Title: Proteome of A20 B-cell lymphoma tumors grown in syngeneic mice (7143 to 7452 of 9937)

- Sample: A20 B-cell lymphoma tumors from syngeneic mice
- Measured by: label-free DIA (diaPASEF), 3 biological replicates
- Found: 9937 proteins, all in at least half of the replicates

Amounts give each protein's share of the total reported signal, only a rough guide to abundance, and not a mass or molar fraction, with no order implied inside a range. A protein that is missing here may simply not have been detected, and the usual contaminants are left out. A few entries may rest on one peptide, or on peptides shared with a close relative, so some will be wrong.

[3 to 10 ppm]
- Abcc10 – ATP-binding cassette sub-family C member 10
- Abcc5 – ATP-binding cassette sub-family C member 5
- Abcd2 – ATP-binding cassette sub-family D member 2
- Abhd14b – Putative protein-lysine deacylase ABHD14B
- Abhd6 – Monoacylglycerol lipase ABHD6
- Acan – Aggrecan core protein
- Acot4 – Peroxisomal succinyl-coenzyme A thioesterase
- Acss3 – Acyl-CoA synthetase short-chain family member 3, mitochondrial
- Adhfe1 – Hydroxyacid-oxoacid transhydrogenase, mitochondrial
- Aldh1a7 – Aldehyde dehydrogenase, cytosolic 1
- Aldh3b2 – Aldehyde dehydrogenase family 3 member B2
- Alkbh7 – Alpha-ketoglutarate-dependent dioxygenase alkB homolog 7, mitochondrial
- Ammecr1l – AMMECR1-like protein
- Anxa8 – Annexin A8
- Apba3 – Amyloid-beta A4 precursor protein-binding family A member 3
- Arfgap3 – ADP-ribosylation factor GTPase-activating protein 3
- Armcx3 – Armadillo repeat-containing X-linked protein 3
- Arrb1 – Beta-arrestin-1
- Arxes1/Arxes2 – Adipocyte-related X-chromosome expressed sequence 1
- Atpsckmt – ATP synthase subunit C lysine N-methyltransferase
- B1ARW8 – Uncharacterized protein C1orf122 homolog
- B3GNT2 – N-acetyllactosaminide beta-1,3-N-acetylglucosaminyltransferase 2
- B4galt5 – Beta-1,4-galactosyltransferase 5
- Bap1 – Ubiquitin carboxyl-terminal hydrolase BAP1
- Bcl2l14 – Apoptosis facilitator Bcl-2-like protein 14
- Bola3 – BolA-like protein 3
- Brip1 – Fanconi anemia group J protein homolog
- Btbd1 – BTB/POZ domain-containing protein 1
- Ca4 – Carbonic anhydrase 4
- Cadm4 – Cell adhesion molecule 4
- Cav2 – Caveolin-2
- Ccdc77 – Coiled-coil domain-containing protein 77
- Cct6b – T-complex protein 1 subunit zeta-2
- Cd109 – CD109 antigen
- Cd3e – T-cell surface glycoprotein CD3 epsilon chain
- Cd9 – CD9 antigen
- Cdc42se1 – CDC42 small effector protein 1
- Cdca3 – Cell division cycle-associated protein 3
- Cdca7 – Cell division cycle-associated protein 7
- Cdh11 – Cadherin-11
- Cdk10 – Cyclin-dependent kinase 10
- Celsr3 – Cadherin EGF LAG seven-pass G-type receptor 3
- Cenpm – Centromere protein M
- Cep250 – Centrosome-associated protein CEP250
- Cep44 – Centrosomal protein of 44 kDa
- Cerk – Ceramide kinase
- Cgrrf1 – Cell growth regulator with RING finger domain protein 1
- Chchd7 – Coiled-coil-helix-coiled-coil-helix domain-containing protein 7
- Chst12 – Carbohydrate sulfotransferase 12
- Cir1 – Corepressor interacting with RBPJ 1
- Cklf – Chemokine-like factor
- Clec16a – Protein CLEC16A
- Clec4a – C-type lectin domain family 4 member A
- Cnn1 – Calponin-1
- Cnpy1 – Protein canopy homolog 1
- Crtc1 – CREB-regulated transcription coactivator 1
- Cspg4 – Chondroitin sulfate proteoglycan 4
- Ctbs – Di-N-acetylchitobiase
- Cttnbp2nl – CTTNBP2 N-terminal-like protein
- Cyb5d2 – Neuferricin
- Cyp27a1 – Sterol 26-hydroxylase, mitochondrial
- Cyp4f14 – Leukotriene-B4 omega-hydroxylase 3
- Dcaf12 – DDB1- and CUL4-associated factor 12
- Dcp2 – m7GpppN-mRNA hydrolase
- Det1 – DET1 homolog
- Dhdds – Dehydrodolichyl diphosphate synthase complex subunit Dhdds
- Dhx58 – ATP-dependent RNA helicase DHX58
- Dmrta2 – Doublesex- and mab-3-related transcription factor A2
- Dnah8 – Dynein axonemal heavy chain 8
- Dnajc14 – DnaJ homolog subfamily C member 14
- Dnlz – DNL-type zinc finger protein
- Donson – Protein downstream neighbor of Son
- Dpy19l3 – Protein C-mannosyl-transferase DPY19L3
- Dram1 – DNA damage-regulated autophagy modulator protein 1
- Dsg2 – Desmoglein-2
- Dusp4 – Dual specificity protein phosphatase 4
- Dync2i2 – Cytoplasmic dynein 2 intermediate chain 2
- E2f3 – Transcription factor E2F3
- Ebag9 – Receptor-binding cancer antigen expressed on SiSo cells
- Eef2kmt – Protein-lysine N-methyltransferase EEF2KMT
- Ehbp1 – EH domain-binding protein 1
- Elof1 – Transcription elongation factor 1 homolog
- Entpd4 – Ectonucleoside triphosphate diphosphohydrolase 4
- Ep300 – Histone acetyltransferase p300
- Etv3 – ETS translocation variant 3
- Ezh1 – Histone-lysine N-methyltransferase EZH1
- Faap100 – Fanconi anemia core complex-associated protein 100
- Fam120b – Constitutive coactivator of peroxisome proliferator-activated receptor gamma
- Fam168a – Protein FAM168A
- Fam241a – Uncharacterized protein FAM241A
- Fam83h – Protein FAM83H
- Fam89b – Leucine repeat adapter protein 25
- Fancl – E3 ubiquitin-protein ligase FANCL
- Fbrs – Probable fibrosin-1
- Fcn1 – Ficolin-1
- Fhad1 – Forkhead-associated domain-containing protein 1
- Fhl1 – Four and a half LIM domains protein 1
- Fndc3b – Fibronectin type III domain-containing protein 3B
- G6pc3 – Glucose-6-phosphatase 3
- Galm – Galactose mutarotase
- Galnt3 – Polypeptide N-acetylgalactosaminyltransferase 3
- Gcnt1 – Beta-1,3-galactosyl-O-glycosyl-glycoprotein beta-1,6-N-acetylglucosaminyltransferase
- Gemin7 – Gem-associated protein 7
- Gen1 – Flap endonuclease GEN homolog 1
- Gfod2 – Glucose-fructose oxidoreductase domain-containing protein 2
- Gja1 – Gap junction alpha-1 protein
- Golga1 – Golgin subfamily A member 1
- Golm1 – Golgi membrane protein 1
- Gpank1 – G patch domain and ankyrin repeat-containing protein 1
- Gpat3 – Glycerol-3-phosphate acyltransferase 3
- Gpm6b – Neuronal membrane glycoprotein M6-b
- Gpr180 – Integral membrane protein GPR180
- Gpsm2 – G-protein-signaling modulator 2
- Gstm5 – Glutathione S-transferase Mu 5
- Gstt1 – Glutathione S-transferase theta-1
- Gypc – Glycophorin-C
- Gzmb – Granzyme B(G,H)
- Gzmf – Granzyme F
- Haao – 3-hydroxyanthranilate 3,4-dioxygenase
- Helq – Helicase POLQ-like
- Hycc2 – Hyccin 2
- Ice2 – Little elongation complex subunit 2
- Id3 – DNA-binding protein inhibitor ID-3
- Idua – Alpha-L-iduronidase
- Ifit1 – Antiviral innate immune response effector IFIT1
- Ikbip – Inhibitor of nuclear factor kappa-B kinase-interacting protein
- Il18 – Interleukin-18
- Il3ra – Interleukin-3 receptor subunit alpha
- Ing3 – Inhibitor of growth protein 3
- Irak1 – Interleukin-1 receptor-associated kinase 1
- Islr – Immunoglobulin superfamily containing leucine-rich repeat protein
- Itm2c – Integral membrane protein 2C
- Kbtbd11 – Kelch repeat and BTB domain-containing protein 11
- Kcmf1 – E3 ubiquitin-protein ligase KCMF1
- Kcnab2 – Voltage-gated potassium channel subunit beta-2
- Kdm4c – Lysine-specific demethylase 4C
- Kif21b – Kinesin-like protein KIF21B
- Klhl1 – Kelch-like protein 1
- Lin54 – Protein lin-54 homolog
- Lipt1 – Lipoyl amidotransferase LIPT1, mitochondrial
- Lpar1 – Lysophosphatidic acid receptor 1
- Lpin1 – Phosphatidate phosphatase LPIN1
- Ltbp2 – Latent-transforming growth factor beta-binding protein 2
- Ly6d – Lymphocyte antigen 6D
- Lyst – Lysosomal-trafficking regulator
- Maf1 – Repressor of RNA polymerase III transcription MAF1 homolog
- Manbal – Protein MANBAL
- Map3k15 – Mitogen-activated protein kinase kinase kinase 15
- Mapkapk3 – MAP kinase-activated protein kinase 3
- Marchf6 – E3 ubiquitin-protein ligase MARCHF6
- Mast3 – Microtubule-associated serine/threonine-protein kinase 3
- Mast4 – Microtubule-associated serine/threonine-protein kinase 4
- Mbip – MAP3K12-binding inhibitory protein 1
- Med26 – Mediator of RNA polymerase II transcription subunit 26
- Mfap3 – Microfibril-associated glycoprotein 3
- Mfap5 – Microfibrillar-associated protein 5
- Mfsd12 – Major facilitator superfamily domain-containing protein 12
- Mgrn1 – E3 ubiquitin-protein ligase MGRN1
- Mllt10 – Protein AF-10
- Mmp9 – Matrix metalloproteinase-9
- Mob3a – MOB kinase activator 3A
- Mospd1 – Motile sperm domain-containing protein 1
- Mppe1 – Metallophosphoesterase 1
- Mtcl3 – Microtubule cross-linking factor 3
- Mterf2 – Transcription termination factor 2, mitochondrial
- Mtrfr – Mitochondrial translation release factor in rescue
- Myo19 – Unconventional myosin-XIX
- Naa11 – N-alpha-acetyltransferase 11
- Naalad2 – N-acetylated-alpha-linked acidic dipeptidase 2
- Nectin1 – Nectin-1
- Nfat5 – Nuclear factor of activated T-cells 5
- Nfkbil1 – NF-kappa-B inhibitor-like protein 1
- Nhlrc3 – NHL repeat-containing protein 3
- Nrp2 – Neuropilin-2
- Nsun7 – Putative methyltransferase NSUN7
- Nthl1 – Endonuclease III-like protein 1
- Numb – Protein numb homolog
- Olfm4 – Olfactomedin-4
- Orai1 – Calcium release-activated calcium channel protein 1
- Otud7a – OTU domain-containing protein 7A
- P18528 – Ig heavy chain V region 6.96
- P2ry13 – P2Y purinoceptor 13
- Pabir1 – P2R1A-PPP2R2A-interacting phosphatase regulator 1
- Padi4 – Protein-arginine deiminase type-4
- Pard6b – Partitioning defective 6 homolog beta
- Parp8 – Protein mono-ADP-ribosyltransferase PARP8
- Pctp – Phosphatidylcholine transfer protein
- Pde2a – cGMP-dependent 3',5'-cyclic phosphodiesterase
- Pde4dip – Myomegalin
- Pde6b – Rod cGMP-specific 3',5'-cyclic phosphodiesterase subunit beta
- Pde7a – High affinity 3',5'-cyclic-AMP phosphodiesterase 7A
- Pdk2 – [Pyruvate dehydrogenase (acetyl-transferring)] kinase isozyme 2, mitochondrial
- Pex12 – Peroxisome assembly protein 12
- Pf4 – Platelet factor 4
- Pgap2 – Acyltransferase PGAP2
- Pgap3 – GPI-specific phospholipase A2-like PGAP3
- Pglyrp1 – Peptidoglycan recognition protein 1
- Phf20l1 – PHD finger protein 20-like protein 1
- Phka2 – Phosphorylase b kinase regulatory subunit alpha, liver isoform
- Phospho1 – Phosphoethanolamine/phosphocholine phosphatase
- Plcb1 – 1-phosphatidylinositol 4,5-bisphosphate phosphodiesterase beta-1
- Plxnd1 – Plexin-D1
- Poglut3 – Protein O-glucosyltransferase 3
- Poli – DNA polymerase iota
- Ppm1m – Protein phosphatase 1M
- Ppp1r13l – RelA-associated inhibitor
- Ppp1r14c – Protein phosphatase 1 regulatory subunit 14C
- Prkdc – DNA-dependent protein kinase catalytic subunit
- Ptgis – Prostacyclin synthase
- Pttg1 – Securin
- Pyroxd1 – Pyridine nucleotide-disulfide oxidoreductase domain-containing protein 1
- Q8BWG4 – Uncharacterized protein KIAA1755 homolog
- Q9CWU4 – UPF0690 protein C1orf52 homolog
- Rbm18 – Probable RNA-binding protein 18
- Rcsd1 – CapZ-interacting protein
- Rgs14 – Regulator of G-protein signaling 14
- Rhbdd3 – Rhomboid domain-containing protein 3
- Rin3 – Ras and Rab interactor 3
- Rnf130 – E3 ubiquitin-protein ligase RNF130
- Rogdi – Protein rogdi homolog
- Rpap2 – Putative RNA polymerase II subunit B1 CTD phosphatase Rpap2
- Rrad – GTP-binding protein RAD
- Rreb1 – Ras-responsive element-binding protein 1
- Rsad2 – S-adenosylmethionine-dependent nucleotide dehydratase RSAD2
- Scai – Protein SCAI
- Scmh1 – Polycomb protein SCMH1
- Serpinb8 – Serpin B8
- Serpine1 – Plasminogen activator inhibitor 1
- Serpine2 – Glia-derived nexin
- Setd6 – N-lysine methyltransferase SETD6
- Sh3pxd2b – SH3 and PX domain-containing protein 2B
- Sipa1l2 – Signal-induced proliferation-associated 1-like protein 2
- Sirt3 – NAD-dependent protein deacetylase sirtuin-3
- Sirt5 – NAD-dependent protein deacylase sirtuin-5, mitochondrial
- Slc35b4 – Nucleotide sugar transporter SLC35B4
- Slc36a4 – Neutral amino acid uniporter 4
- Slc41a2 – Solute carrier family 41 member 2
- Slc4a10 – Sodium-driven chloride bicarbonate exchanger
- Slc9a1 – Sodium/hydrogen exchanger 1
- Slco4a1 – Solute carrier organic anion transporter family member 4A1
- Slf2 – SMC5-SMC6 complex localization factor protein 2
- Smim14 – Small integral membrane protein 14
- Snx11 – Sorting nexin-11
- Snx14 – Sorting nexin-14
- Snx16 – Sorting nexin-16
- Snx29 – Sorting nexin-29
- Sod3 – Extracellular superoxide dismutase [Cu-Zn]
- Sparcl1 – SPARC-like protein 1
- Spn – Leukosialin
- Sppl3 – Signal peptide peptidase-like 3
- St3gal4 – CMP-N-acetylneuraminate-beta-galactosamide-alpha-2,3-sialyltransferase 4
- St3gal6 – Type 2 lactosamine alpha-2,3-sialyltransferase
- Syne3 – Nesprin-3
- Tab2 – TGF-beta-activated kinase 1 and MAP3K7-binding protein 2
- Tacc2 – Transforming acidic coiled-coil-containing protein 2
- Tada2a – Transcriptional adapter 2-alpha
- Tafazzin – Tafazzin
- Tango2 – Transport and Golgi organization 2 homolog
- Tbc1d7 – TBC1 domain family member 7
- Tbc1d9 – TBC1 domain family member 9
- Tcf7l2 – Transcription factor 7-like 2
- Tcn2 – Transcobalamin-2
- Tcp11l2 – T-complex protein 11-like protein 2
- Thumpd2 – U6 snRNA (guanine-N(2))-methyltransferase THUMPD2
- Timp3 – Metalloproteinase inhibitor 3
- Tinagl1 – Tubulointerstitial nephritis antigen-like
- Tirap – Toll/interleukin-1 receptor domain-containing adapter protein
- Tm7sf3 – Transmembrane 7 superfamily member 3
- Tmcc1 – Transmembrane and coiled-coil domains protein 1
- Tmed3 – Transmembrane emp24 domain-containing protein 3
- Tmem119 – Transmembrane protein 119
- Tmem17 – Transmembrane protein 17
- Tmem175 – Endosomal/lysosomal proton channel TMEM175
- Tmem176a – Transmembrane protein 176A
- Tmem268 – Transmembrane protein 268
- Tmem69 – Transmembrane protein 69
- Tnfrsf22 – Tumor necrosis factor receptor superfamily member 22
- Tnk2 – Activated CDC42 kinase 1
- Tpcn1 – Two pore calcium channel protein 1
- Tpk1 – Thiamine pyrophosphokinase 1
- Trim47 – E3 ubiquitin-protein ligase TRIM47
- Tsr3 – 18S rRNA aminocarboxypropyltransferase
- Ttc21b – Tetratricopeptide repeat protein 21B
- Ttl – Tubulin--tyrosine ligase
- Ttyh3 – Protein tweety homolog 3
- Ube3b – Ubiquitin-protein ligase E3B
- Ubr3 – E3 ubiquitin-protein ligase UBR3
- Ugt1a6 – UDP-glucuronosyltransferase 1A6
- Ulk3 – Serine/threonine-protein kinase ULK3
- Unkl – Putative E3 ubiquitin-protein ligase UNKL
- Usp1 – Ubiquitin carboxyl-terminal hydrolase 1
- Usp28 – Ubiquitin carboxyl-terminal hydrolase 28
- Usp53 – Ubiquitin carboxyl-terminal hydrolase 53
- Usp6nl – USP6 N-terminal-like protein
- Vps13b – Intermembrane lipid transfer protein VPS13B
- Vps8 – Vacuolar protein sorting-associated protein 8 homolog
- Wdcp – WD repeat and coiled-coil-containing protein
- Wrap73 – WD repeat-containing protein WRAP73
- Xpa – DNA repair protein complementing XP-A cells homolog
- Xpc – DNA repair protein complementing XP-C cells homolog
- Xpnpep2 – Xaa-Pro aminopeptidase 2
- Xylt2 – Xylosyltransferase 2
- Yipf2 – Protein YIPF2
- Zbtb43 – Zinc finger and BTB domain-containing protein 43
- Zc3h12c – Probable ribonuclease ZC3H12C
- Zcrb1 – Zinc finger CCHC-type and RNA-binding motif-containing protein 1
- Zfyve16 – Zinc finger FYVE domain-containing protein 16
- Zfyve19 – Abscission/NoCut checkpoint regulator
- Znf281 – Zinc finger protein 281
- Znhit1 – Zinc finger HIT domain-containing protein 1